# PC 19:2

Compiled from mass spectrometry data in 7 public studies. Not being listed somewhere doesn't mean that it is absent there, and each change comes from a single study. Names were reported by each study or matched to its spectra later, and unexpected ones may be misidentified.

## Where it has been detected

blood plasma (Homo sapiens) [2 studies]
skeletal muscle (Danio rerio) [1 study]
subcutaneous adipose tissue (Homo sapiens) [1 study]
kidney (Mus musculus) [1 study]
mPDAC1 cells (Mus musculus) [1 study]
pancreatic cancer cells (Mus musculus) [1 study]
blood plasma (Rattus norvegicus) [1 study]
supraspinatus muscle (Rattus norvegicus) [1 study]